## MRPL31 (Large ribosomal subunit protein mL60), Saccharomyces cerevisiae

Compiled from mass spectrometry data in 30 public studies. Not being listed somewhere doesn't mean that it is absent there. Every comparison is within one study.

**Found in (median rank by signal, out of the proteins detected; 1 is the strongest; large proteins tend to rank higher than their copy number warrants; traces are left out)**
  cultured cells: #2300 of 4000 (17 studies, middle half 1400 to 2600)

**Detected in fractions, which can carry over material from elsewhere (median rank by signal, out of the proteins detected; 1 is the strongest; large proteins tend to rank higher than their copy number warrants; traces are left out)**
  cultured cells, mitochondria: #470 of 2700 (4 studies, 410 to 550)

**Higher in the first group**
  Saccharomyces cerevisiae BY4741 rrp6 deletion cells vs Saccharomyces cerevisiae BY4741 wild-type cells; rrp6 deletion vs wild type, both naive: 1.5x (n=4)
  Saccharomyces cerevisiae W303-derived yeast cells; atg13 deletion vs wild type, both under nitrogen starvation: 1.5x (n=3)
  haploid Saccharomyces cerevisiae cells grown in SCD medium; prior heat shock vs no heat shock, 1 h glucose starvation: 1.6x (n=4)

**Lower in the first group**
  Saccharomyces cerevisiae cells; 37 °C for 60 min vs 25 °C, Hsf1-depleted Msn2/4-deleted cells: 2.9x (n=3)
  Saccharomyces cerevisiae cells; 2 h recovery vs YPE growth, wild type: 1.5x (n=3)
  diploid SK1 budding yeast cells; 10 h vs 0 h in sporulation medium: 1.8x (n=3)

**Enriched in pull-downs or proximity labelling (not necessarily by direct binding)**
  anti-HA pull-downs from Saccharomyces cerevisiae cell lysates; HA-PUB1 WT pull-down vs background control pull-down: 14x (n=5)
  anti-HA pull-downs from Saccharomyces cerevisiae cell lysates; HA-PUB1 mutant N pull-down vs background control pull-down: 3.2x (n=5)
  TAP pull-downs from Saccharomyces cerevisiae BY4741 cells grown in YPD; Prp43-TAP pull-down vs untagged control pull-down: quantified only in Prp43-TAP (n=4)
  anti-GFP pull-downs from Saccharomyces cerevisiae cells expressing GFP, induced with galactose for 5 h; GFP-Mrp17 pull-down vs GFP alone: 2.6x (n=4)

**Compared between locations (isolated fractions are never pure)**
  Saccharomyces cerevisiae cells expressing Elo3 bait grown in SCD complete medium; Elo3-isolated ER membranes vs whole cell lysate: 4.3x higher (n=3)
  Saccharomyces cerevisiae cells expressing Rtn1 bait grown in SCD complete medium; Rtn1-isolated ER membranes vs whole cell lysate: 4.1x higher (n=3)